Proteome of a carbon monoxide-grown co-culture of Acetobacterium wieringae strain JM and Anaerotignum neopropionicum at day 15 (rows 1–223 of 670)

The acetogen Acetobacterium wieringae strain JM fixes carbon monoxide through the Wood-Ljungdahl pathway and makes acetate and ethanol. Anaerotignum neopropionicum ferments ethanol to propionate through the acrylate pathway. The two were grown together in a synthetic co-culture on CO with added acetate, and whole-cell protein from one bottle was harvested on day 15, at the end of fermentation. The proteins identified come from both species.

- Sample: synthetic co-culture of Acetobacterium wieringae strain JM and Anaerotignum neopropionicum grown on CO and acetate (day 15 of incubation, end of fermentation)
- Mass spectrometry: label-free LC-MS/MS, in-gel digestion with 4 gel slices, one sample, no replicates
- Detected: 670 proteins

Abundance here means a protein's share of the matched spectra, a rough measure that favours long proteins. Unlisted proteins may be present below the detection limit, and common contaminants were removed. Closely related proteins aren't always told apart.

Aldehyde-alcohol dehydrogenase (adhE) from Anaerotignum neopropionicum: 16000 ppm; Copper amine oxidase-like N-terminal domain-containing protein (CLNEO_01590) from Anaerotignum neopropionicum: 14000 ppm; Acyl-CoA dehydrogenase (acdA_1) from Anaerotignum neopropionicum: 12000 ppm; Aldehyde ferredoxin oxidoreductase family protein (FXB42_01365) from Acetobacterium wieringae: 12000 ppm; Iron-containing alcohol dehydrogenase (FXB42_01820) from Acetobacterium wieringae: 12000 ppm; R-phenyllactate dehydratase beta subunit (fldC) from Anaerotignum neopropionicum: 9500 ppm; Electron transfer flavoprotein small subunit (acrB_2) from Anaerotignum neopropionicum: 9100 ppm; Molybdopterin-dependent oxidoreductase (FXB42_01835) from Acetobacterium wieringae: 8700 ppm; Pyruvate:ferredoxin oxidoreductase (nifJ_3) from Anaerotignum neopropionicum: 8200 ppm; Chaperonin GroEL (groL) from Acetobacterium wieringae: 7900 ppm; Chaperone protein DnaK (dnaK) from Acetobacterium wieringae: 7500 ppm; Carbon monoxide dehydrogenase (FXB42_03310) from Acetobacterium wieringae: 7000 ppm; Elongation factor Tu (tuf) from Anaerotignum neopropionicum: 6900 ppm; Formate--tetrahydrofolate ligase (fhs) from Acetobacterium wieringae: 6900 ppm; R-phenyllactate dehydratase subunit alpha (fldB) from Anaerotignum neopropionicum: 6900 ppm; 3-deoxy-7-phosphoheptulonate synthase (aroF) from Acetobacterium wieringae: 6800 ppm; D-lactate dehydrogenase (ldhA) from Anaerotignum neopropionicum: 6700 ppm; Elongation factor Tu (tufA_2) from Acetobacterium wieringae: 6700 ppm; Hydroxylamine reductase (hcp_1) from Acetobacterium wieringae: 6700 ppm; Ig domain-containing protein (FXB42_07885) from Acetobacterium wieringae: 6500 ppm; Nigerythrin (ngr) from Acetobacterium wieringae: 5800 ppm; Propanediol dehydratase large subunit (pduC) from Acetobacterium wieringae: 5700 ppm; Glycerol kinase (glpK_1) from Acetobacterium wieringae: 5700 ppm; Chaperonin GroEL (groL) from Anaerotignum neopropionicum: 5700 ppm; Elongation factor G (fusA) from Acetobacterium wieringae: 5500 ppm; NADH-quinone oxidoreductase subunit NuoF (FXB42_01830) from Acetobacterium wieringae: 5500 ppm.
Acetate CoA-transferase YdiF (ydiF) from Anaerotignum neopropionicum: 5200 ppm; Endo-1,4-beta-xylanase A (xynA1_1) from Anaerotignum neopropionicum: 5200 ppm; 6,7-dimethyl-8-ribityllumazine synthase (ribH) from Anaerotignum neopropionicum: 5200 ppm; ABC transporter substrate-binding protein (FXB42_03250) from Acetobacterium wieringae: 5100 ppm; Acetyl-CoA decarbonylase/synthase complex subunit gamma (FXB42_03305) from Acetobacterium wieringae: 5100 ppm; Cyclodeaminase/cyclohydrolase family protein (fchA) from Acetobacterium wieringae: 5100 ppm; Clostridial hydrophobic W (FXB42_07820) from Acetobacterium wieringae: 5100 ppm; D-methionine-binding lipoprotein MetQ (metQ) from Anaerotignum neopropionicum: 5000 ppm; Type II secretion system protein (FXB42_03750) from Acetobacterium wieringae: 5000 ppm; 2,3-diketo-L-gulonate-binding periplasmic protein YiaO (yiaO_1) from Anaerotignum neopropionicum: 4900 ppm; Trifunctional nucleotide phosphoesterase protein YfkN (yfkN) from Anaerotignum neopropionicum: 4800 ppm; V-type ATP synthase alpha chain (ntpA) from Anaerotignum neopropionicum: 4700 ppm; Cellulosome-anchoring protein (ancA_4) from Anaerotignum neopropionicum: 4700 ppm; Elongation factor G (fusA_1) from Anaerotignum neopropionicum: 4700 ppm; phosphoenolpyruvate--glycerone phosphotransferase (dhaK_1) from Acetobacterium wieringae: 4600 ppm; Dimethylamine corrinoid protein 3 (FXB42_14340) from Acetobacterium wieringae: 4600 ppm; MurNAc-LAA domain-containing protein (FXB42_04285) from Acetobacterium wieringae: 4500 ppm; Acetate kinase (ackA) from Anaerotignum neopropionicum: 4500 ppm; Glutamine synthetase (glnA_1) from Anaerotignum neopropionicum: 4300 ppm; Pyruvate, phosphate dikinase (ppdK) from Anaerotignum neopropionicum: 4300 ppm; Ion-translocating oxidoreductase complex subunit C (rnfC_3) from Acetobacterium wieringae: 4200 ppm; AAA family ATPase (FXB42_03320) from Acetobacterium wieringae: 4200 ppm; Dihydroxyacetone kinase subunit DhaK (dhaK) from Acetobacterium wieringae: 4100 ppm; Endo-1,4-beta-xylanase A (xynA1_11) from Anaerotignum neopropionicum: 4100 ppm; Bifunctional protein FolD (folD) from Acetobacterium wieringae: 3900 ppm; Phosphoserine aminotransferase (serC) from Acetobacterium wieringae: 3900 ppm.
Flagellar hook-associated protein 2 (FXB42_08965) from Acetobacterium wieringae: 3900 ppm; Glyceraldehyde-3-phosphate dehydrogenase (gap) from Acetobacterium wieringae: 3800 ppm; Glutamine synthetase type III (FXB42_03820) from Acetobacterium wieringae: 3700 ppm; adenosylhomocysteine nucleosidase (FXB42_12430) from Acetobacterium wieringae: 3700 ppm; S-adenosylmethionine synthase (metK) from Anaerotignum neopropionicum: 3600 ppm; Methylenetetrahydrofolate reductase (yitJ) from Acetobacterium wieringae: 3600 ppm; NADP-reducing hydrogenase subunit HndC (hndD) from Acetobacterium wieringae: 3600 ppm; Elongation factor G (fusA_2) from Acetobacterium wieringae: 3600 ppm; Methionine gamma-lyase (mdeA_1) from Anaerotignum neopropionicum: 3500 ppm; 2,3-diketo-L-gulonate-binding periplasmic protein YiaO (yiaO_4) from Anaerotignum neopropionicum: 3500 ppm; Dihydrolipoamide acetyltransferase component of pyruvate dehydrogenase complex (FXB42_07625) from Acetobacterium wieringae: 3300 ppm; Iron-only hydrogenase system regulator (FXB42_09485) from Acetobacterium wieringae: 3300 ppm; Flagellin (hag_2) from Acetobacterium wieringae: 3300 ppm; AAA family ATPase (FXB42_03280) from Acetobacterium wieringae: 3200 ppm; Methyl-accepting chemotaxis protein 4 (mcp4_1) from Anaerotignum neopropionicum: 3200 ppm; Chaperone protein HtpG (htpG) from Acetobacterium wieringae: 3100 ppm; Flavo-diiron protein FprA1 (fprA1) from Anaerotignum neopropionicum: 3100 ppm; Large ribosomal subunit protein uL2 (rplB) from Acetobacterium wieringae: 3100 ppm; V-type ATP synthase beta chain (ntpB) from Anaerotignum neopropionicum: 3100 ppm; Pyruvate, phosphate dikinase (FXB42_16260) from Acetobacterium wieringae: 3100 ppm; Peptidoglycan DD-metalloendopeptidase family protein (FXB42_08500) from Acetobacterium wieringae: 3100 ppm; Molybdopterin-dependent oxidoreductase (FXB42_00785) from Acetobacterium wieringae: 3100 ppm; Iron-sulfur cluster assembly scaffold protein (FXB42_11935) from Acetobacterium wieringae: 3100 ppm; ATP synthase subunit alpha (atpA_2) from Acetobacterium wieringae: 3100 ppm; Phosphoenolpyruvate hydrolase family protein (ACWI_08350) from Acetobacterium wieringae: 3000 ppm; Small ribosomal subunit protein uS5 (rpsE) from Acetobacterium wieringae: 3000 ppm.
Triosephosphate isomerase (tpiA) from Acetobacterium wieringae: 3000 ppm; Acetyl-CoA decarbonylase/synthase complex subunit delta (FXB42_03300) from Acetobacterium wieringae: 3000 ppm; Ketol-acid reductoisomerase (NADP(+)) (ilvC) from Anaerotignum neopropionicum: 2900 ppm; fructose-bisphosphate aldolase (FXB42_15690) from Acetobacterium wieringae: 2900 ppm; Large ribosomal subunit protein uL5 (rplE) from Acetobacterium wieringae: 2800 ppm; Flavodoxin (FXB42_15420) from Acetobacterium wieringae: 2800 ppm; Flotillin-like protein FloA (floA) from Anaerotignum neopropionicum: 2800 ppm; Putative thiamine biosynthesis protein (CLNEO_01630) from Anaerotignum neopropionicum: 2700 ppm; Aminotransferase (CLNEO_23410) from Anaerotignum neopropionicum: 2700 ppm; NADH-quinone oxidoreductase subunit NuoF (hndC_1) from Acetobacterium wieringae: 2700 ppm; Propanediol dehydratase medium subunit (pduD) from Acetobacterium wieringae: 2700 ppm; Copper amine oxidase-like N-terminal domain-containing protein (CLNEO_20600) from Anaerotignum neopropionicum: 2600 ppm; Diol dehydratase small subunit (pduE) from Acetobacterium wieringae: 2600 ppm; Multiple sugar-binding periplasmic receptor ChvE (chvE) from Anaerotignum neopropionicum: 2600 ppm; Elongation factor Ts (tsf) from Acetobacterium wieringae: 2500 ppm; LemA family protein (ACWI_27790) from Acetobacterium wieringae: 2500 ppm; Pyruvate:ferredoxin oxidoreductase (nifJ) from Acetobacterium wieringae: 2500 ppm; ABC transporter substrate-binding protein (FXB42_09930) from Acetobacterium wieringae: 2500 ppm; CHAP domain-containing protein (FXB42_10125) from Acetobacterium wieringae: 2500 ppm; HAMP domain-containing protein (FXB42_13780) from Acetobacterium wieringae: 2500 ppm; Capsid protein (CLNEO_07230) from Anaerotignum neopropionicum: 2500 ppm; Cysteine desulfurase IscS (iscS_2) from Acetobacterium wieringae: 2300 ppm; Prephenate dehydrogenase (CLNEO_13270) from Anaerotignum neopropionicum: 2300 ppm; ATP synthase subunit beta (atpD_2) from Acetobacterium wieringae: 2300 ppm; Hydroxymethylpyrimidine/phosphomethylpyrimidine kinase (thiD) from Anaerotignum neopropionicum: 2300 ppm; Pyruvate kinase (pyk) from Acetobacterium wieringae: 2300 ppm.
Lon protease (lon1_1) from Acetobacterium wieringae: 2300 ppm; Acetoin:2,6-dichlorophenolindophenol oxidoreductase subunit alpha (acoA_2) from Acetobacterium wieringae: 2200 ppm; FprA family A-type flavoprotein (fprA) from Acetobacterium wieringae: 2200 ppm; Ribose-phosphate pyrophosphokinase (prs_2) from Anaerotignum neopropionicum: 2200 ppm; Acyl-CoA dehydrogenase (acdA_2) from Anaerotignum neopropionicum: 2200 ppm; Large ribosomal subunit protein uL11 (rplK) from Acetobacterium wieringae: 2200 ppm; Clostridial hydrophobic W (FXB42_06730) from Acetobacterium wieringae: 2200 ppm; Small ribosomal subunit protein uS2 (rpsB) from Anaerotignum neopropionicum: 2200 ppm; Ferrous iron transport protein B (feoB_2) from Anaerotignum neopropionicum: 2200 ppm; Tm-1-like ATP-binding domain-containing protein (ACWI_08340) from Acetobacterium wieringae: 2200 ppm; ABC transporter substrate-binding protein (ACWI_18110) from Acetobacterium wieringae: 2200 ppm; Formate--tetrahydrofolate ligase (fhs_3) from Acetobacterium wieringae: 2200 ppm; Hydroxyethylthiazole kinase (thiM) from Anaerotignum neopropionicum: 2200 ppm; Small ribosomal subunit protein uS3 (rpsC) from Acetobacterium wieringae: 2100 ppm; Phosphate acetyltransferase (pta) from Anaerotignum neopropionicum: 2100 ppm; Desulfoferrodoxin (dfx_1) from Anaerotignum neopropionicum: 2100 ppm; Exopolyphosphatase (ACWI_04930) from Acetobacterium wieringae: 2100 ppm; Ferredoxin-dependent glutamate synthase 1 (gltB_2) from Anaerotignum neopropionicum: 2100 ppm; Putative peptidyl-prolyl cis-trans isomerase Cbf2 (cbf2_1) from Acetobacterium wieringae: 2100 ppm; DNA-directed RNA polymerase subunit beta' (rpoC) from Acetobacterium wieringae: 2000 ppm; Methionine--tRNA ligase (metG) from Anaerotignum neopropionicum: 2000 ppm; Bifunctional chorismate mutase/prephenate dehydratase (pheA) from Anaerotignum neopropionicum: 2000 ppm; Heme-binding protein (ACWI_25670) from Acetobacterium wieringae: 2000 ppm; Phosphoserine aminotransferase (serC) from Anaerotignum neopropionicum: 2000 ppm; Hydroxylamine reductase (hcp_2) from Anaerotignum neopropionicum: 2000 ppm; Flagellar hook-associated protein 1 (flgK) from Acetobacterium wieringae: 2000 ppm.
Substrate-binding domain-containing protein (LNN31_13085) from Acetobacterium wieringae: 2000 ppm; pyridoxal kinase (pdxK) from Acetobacterium wieringae: 2000 ppm; ATP synthase subunit b (atpF_2) from Acetobacterium wieringae: 1900 ppm; HAMP domain-containing protein (FXB42_10060) from Acetobacterium wieringae: 1900 ppm; BMP family ABC transporter substrate-binding protein (ACWI_25320) from Acetobacterium wieringae: 1900 ppm; Enolase (eno) from Anaerotignum neopropionicum: 1900 ppm; Cell division protein FtsZ (ftsZ) from Acetobacterium wieringae: 1900 ppm; Lipoprotein (CLNEO_00350) from Anaerotignum neopropionicum: 1900 ppm; DNA-directed RNA polymerase subunit beta (rpoB) from Acetobacterium wieringae: 1800 ppm; Acetate kinase (ackA) from Acetobacterium wieringae: 1800 ppm; Uncharacterized protein (FXB42_13325) from Acetobacterium wieringae: 1800 ppm; 4-hydroxy-3-methylbut-2-enyl diphosphate reductase (ispH) from Acetobacterium wieringae: 1800 ppm; Flagellin N-terminal domain-containing protein (FXB42_08720) from Acetobacterium wieringae: 1800 ppm; Membrane lipoprotein TpN38(B) (CLNEO_12610) from Anaerotignum neopropionicum: 1800 ppm; Ribosome hibernation promoting factor (yvyD) from Anaerotignum neopropionicum: 1700 ppm; GGGtGRT protein (FXB42_11940) from Acetobacterium wieringae: 1700 ppm; Fructose-bisphosphate aldolase (fba) from Anaerotignum neopropionicum: 1700 ppm; Tetrahydromethanopterin S-methyltransferase subunit H (ACWI_08990) from Acetobacterium wieringae: 1700 ppm; Methyltransferase (mtgB) from Acetobacterium wieringae: 1700 ppm; Phosphoglycerate kinase (pgk) from Anaerotignum neopropionicum: 1700 ppm; Glutamate synthase large subunit (gltB) from Acetobacterium wieringae: 1700 ppm; Glutamate dehydrogenase (gdh) from Anaerotignum neopropionicum: 1700 ppm; CO-methylating acetyl-CoA synthase (cdhC) from Acetobacterium wieringae: 1700 ppm; 6,7-dimethyl-8-ribityllumazine synthase (ribH) from Acetobacterium wieringae: 1700 ppm; Phospho-2-dehydro-3-deoxyheptonate aldolase (aroF) from Anaerotignum neopropionicum: 1700 ppm; Clostridial hydrophobic W (FXB42_00070) from Acetobacterium wieringae: 1700 ppm.
2,3-diketo-L-gulonate-binding periplasmic protein YiaO (yiaO_2) from Anaerotignum neopropionicum: 1700 ppm; Ferrous iron transport protein B (feoB) from Acetobacterium wieringae: 1600 ppm; GNAT family N-acetyltransferase (ydaF_2) from Acetobacterium wieringae: 1600 ppm; Dihydroxyacetone kinase subunit DhaK (FXB42_14125) from Acetobacterium wieringae: 1600 ppm; Large ribosomal subunit protein uL6 (rplF) from Acetobacterium wieringae: 1600 ppm; Thioredoxin (trxA) from Acetobacterium wieringae: 1600 ppm; ABC transporter substrate-binding protein (FXB42_10660) from Acetobacterium wieringae: 1600 ppm; Twitching motility protein PilT (FXB42_14000) from Acetobacterium wieringae: 1600 ppm; 3-aminobutyryl-CoA ammonia lyase (kal_1) from Anaerotignum neopropionicum: 1600 ppm; D-3-phosphoglycerate dehydrogenase (FXB42_07350) from Acetobacterium wieringae: 1600 ppm; Aminopyrimidine aminohydrolase (tenA) from Anaerotignum neopropionicum: 1600 ppm; High-affinity zinc uptake system binding-protein ZnuA (znuA) from Anaerotignum neopropionicum: 1600 ppm; FMN-binding glutamate synthase family protein (FXB42_14360) from Acetobacterium wieringae: 1600 ppm; Electron transfer flavoprotein small subunit (acrB_3) from Anaerotignum neopropionicum: 1400 ppm; Ferritin (ftn) from Anaerotignum neopropionicum: 1400 ppm; Kynurenine formamidase (kynB_2) from Anaerotignum neopropionicum: 1400 ppm; Large ribosomal subunit protein uL24 (rplX) from Acetobacterium wieringae: 1400 ppm; Aminotransferase (aspC) from Anaerotignum neopropionicum: 1400 ppm; Hsp20/alpha crystallin family protein (LNN31_06690) from Acetobacterium wieringae: 1400 ppm; ABC transporter substrate-binding protein (braC_1) from Acetobacterium wieringae: 1400 ppm; Carbon monoxide dehydrogenase (cooS1_2) from Acetobacterium wieringae: 1400 ppm; Putative trifunctional 2-polyprenylphenol hydroxylase/glutamate synthase subunit beta/ferritin domain-containing protein (ACWI_31590) from Acetobacterium wieringae: 1400 ppm; Glucose-6-phosphate isomerase (pgi) from Acetobacterium wieringae: 1400 ppm; Small ribosomal subunit protein uS4 (rpsD) from Acetobacterium wieringae: 1400 ppm; Phosphoribosylamine--glycine ligase (purD) from Acetobacterium wieringae: 1400 ppm; Modulator of FtsH protease HflK (hflK) from Acetobacterium wieringae: 1400 ppm.
Alpha-ketoacid dehydrogenase subunit beta (FXB42_07615) from Acetobacterium wieringae: 1400 ppm; Tripartite tricarboxylate transporter family receptor (CLNEO_14210) from Anaerotignum neopropionicum: 1300 ppm; tryptophan synthase (LNN31_16020) from Acetobacterium wieringae: 1300 ppm; Pyridine nucleotide-disulfide oxidoreductase (FXB42_05925) from Acetobacterium wieringae: 1300 ppm; 1-(5-phosphoribosyl)-5-[(5-phosphoribosylamino)methylideneamino] imidazole-4-carboxamide isomerase (hisA) from Acetobacterium wieringae: 1300 ppm; Enolase (eno) from Acetobacterium wieringae: 1300 ppm; Carbohydrate diacid regulator (cdaR) from Anaerotignum neopropionicum: 1300 ppm; 2,3-bisphosphoglycerate-independent phosphoglycerate mutase (gpmI) from Acetobacterium wieringae: 1300 ppm; Small ribosomal subunit protein uS17 (rpsQ) from Acetobacterium wieringae: 1300 ppm; Allantoate amidohydrolase (pucF_2) from Anaerotignum neopropionicum: 1300 ppm; CoA-disulfide reductase (FXB42_04045) from Acetobacterium wieringae: 1300 ppm; Flavin reductase (FXB42_07425) from Acetobacterium wieringae: 1300 ppm; Large ribosomal subunit protein uL10 (rplJ) from Acetobacterium wieringae: 1300 ppm; Small ribosomal subunit protein uS7 (rpsG) from Acetobacterium wieringae: 1300 ppm; NAD(P)H-dependent oxidoreductase subunit E (hndA_2) from Acetobacterium wieringae: 1300 ppm; Large ribosomal subunit protein uL3 (rplC) from Acetobacterium wieringae: 1300 ppm; Cell division protein FtsZ (ftsZ) from Anaerotignum neopropionicum: 1300 ppm; 3-dehydroquinate synthase (aroB) from Acetobacterium wieringae: 1300 ppm; ABC transporter substrate-binding protein (FXB42_13520) from Acetobacterium wieringae: 1200 ppm; LUD domain-containing protein (CLNEO_13310) from Anaerotignum neopropionicum: 1200 ppm; D-hydantoinase (hyuA) from Anaerotignum neopropionicum: 1200 ppm; DUF362 domain-containing protein (FXB42_01095) from Acetobacterium wieringae: 1200 ppm; Heme-binding protein (ACWI_00910) from Acetobacterium wieringae: 1200 ppm; Large ribosomal subunit protein bL12 (rplL) from Acetobacterium wieringae: 1200 ppm; MOSC domain protein (ACWI_35490) from Acetobacterium wieringae: 1200 ppm; Threonine--tRNA ligase (thrS) from Acetobacterium wieringae: 1200 ppm.
Methyl-accepting chemotaxis protein I (tsr) from Anaerotignum neopropionicum: 1200 ppm; phosphoenolpyruvate--glycerone phosphotransferase (dhaL_1) from Acetobacterium wieringae: 1200 ppm; Endo-1,4-beta-xylanase A (xynA1_6) from Anaerotignum neopropionicum: 1200 ppm; Phosphopentomutase (deoB) from Anaerotignum neopropionicum: 1200 ppm; Large ribosomal subunit protein uL4 (rplD) from Acetobacterium wieringae: 1200 ppm; Phosphoenolpyruvate-protein phosphotransferase (ptsP) from Acetobacterium wieringae: 1200 ppm; DegV domain-containing protein (CLNEO_20180) from Anaerotignum neopropionicum: 1200 ppm; Molybdenum-pterin-binding protein (mopII) from Acetobacterium wieringae: 1200 ppm; Methyl-accepting chemotaxis protein PctB (pctB) from Anaerotignum neopropionicum: 1200 ppm; CO-methylating acetyl-CoA synthase (ACWI_29210) from Acetobacterium wieringae: 1200 ppm; Aspartokinase (FXB42_04505) from Acetobacterium wieringae: 1200 ppm; Ribosome-recycling factor (frr) from Anaerotignum neopropionicum: 1200 ppm; Ribosome hibernation promoting factor (raiA) from Acetobacterium wieringae: 1200 ppm; Chemotaxis protein CheA (FXB42_08955) from Acetobacterium wieringae: 1200 ppm; Elongation factor G (fusA_2) from Anaerotignum neopropionicum: 1200 ppm.

The most abundant proteins cover both halves of the cross-feeding. Ethanol-forming enzymes (aldehyde ferredoxin oxidoreductase, an iron-containing alcohol dehydrogenase) and Wood-Ljungdahl enzymes (carbon monoxide dehydrogenase, acetyl-CoA synthase subunit, formate-tetrahydrofolate ligase, FolD) sit near the ethanol-oxidizing aldehyde-alcohol dehydrogenase and acrylate-pathway enzymes: D-lactate dehydrogenase, acyl-CoA dehydrogenase with electron transfer flavoprotein, and dehydratase subunits annotated as phenyllactate dehydratase. Because the culture is a mixture, each protein's share also reflects how much biomass each partner contributes.